== Clostridioides difficile carA, Carbamoyl phosphate synthase small chain ==

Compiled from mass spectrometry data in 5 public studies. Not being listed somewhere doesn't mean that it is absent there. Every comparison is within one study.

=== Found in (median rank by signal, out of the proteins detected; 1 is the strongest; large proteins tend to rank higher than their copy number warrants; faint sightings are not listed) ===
spores — rank 350 of 1100 (1 study)
cultured cells (Clostridioides difficile with Agathobacter rectalis) — rank 600 of 1700 (1 study)
cultured cells — rank 650 of 1600 (3 studies, 390 to 820)

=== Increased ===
spores of Clostridioides difficile 630 vs vegetative cells of Clostridioides difficile 630 grown in culture; spores vs vegetative cells: 4.8x (n=3)